## Mus musculus Gm14399 (Predicted gene 14399)

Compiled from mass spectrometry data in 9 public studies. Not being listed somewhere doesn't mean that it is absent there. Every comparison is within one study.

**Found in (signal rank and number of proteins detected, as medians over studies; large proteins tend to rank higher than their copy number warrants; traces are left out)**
- bone marrow; no. 1600 of 6200 (1 study)
- large intestine; no. 2700 of 7300 (1 study)
- somites; no. 3100 of 7800 (1 study)
- pluripotent stem cells; no. 3000 of 7000 (1 study)
- anterior presomitic mesoderm; no. 3700 of 7800 (1 study)
- embryonic stem cells; no. 3600 of 7200 (3 studies, 3000 to 4900)
- posterior presomitic mesoderm; no. 3800 of 7800 (1 study)
- stomach; no. 4500 of 7100 (1 study)
- blood progenitor cells; no. 5500 of 8300 (1 study)

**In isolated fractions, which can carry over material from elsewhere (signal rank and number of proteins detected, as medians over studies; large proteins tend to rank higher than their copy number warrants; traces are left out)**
- embryonic stem cells, chromatin; no. 1700 of 7900 (1 study)

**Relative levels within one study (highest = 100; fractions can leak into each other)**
- bone marrow 100, spleen 62, large intestine 27, stomach 17

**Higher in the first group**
- wild-type Citrobacter rodentium infection vs uninfected [intestinal epithelial cells isolated from the colon of mice]: 1.4× (n=2)

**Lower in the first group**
- 72 h of epiblast-like cell induction vs untreated [mouse embryonic stem cells (E14TG2a) differentiated towards epiblast-like cells]: 2.6× (n=4)